== Gallus gallus MYDGF, Uncharacterized protein ==

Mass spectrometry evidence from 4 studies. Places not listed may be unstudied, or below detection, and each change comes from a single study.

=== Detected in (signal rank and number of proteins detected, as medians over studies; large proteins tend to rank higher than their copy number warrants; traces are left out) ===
liver [rank 2100 of 5300 (1 study)]
chondrogenic micromass culture [rank 2400 of 5900 (1 study)]
brain [rank 3800 of 6300 (1 study)]

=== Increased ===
day 15 vs day 1 of chondrogenic culture, in chondrogenic micromass cultures from chicken embryonic limb bud chondroprogenitor cells: 4x (n=3)
day 6 vs day 1 of chondrogenic culture, in chondrogenic micromass cultures from chicken embryonic limb bud chondroprogenitor cells: 2.7x (n=3)

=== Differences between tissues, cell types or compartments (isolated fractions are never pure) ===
migrasomes (collagen) vs cell body, in Gallus gallus embryo cells: 2.8x higher (n=3)
migrasomes (trypsin) vs cell body, in Gallus gallus embryo cells: 3.2x higher (n=2)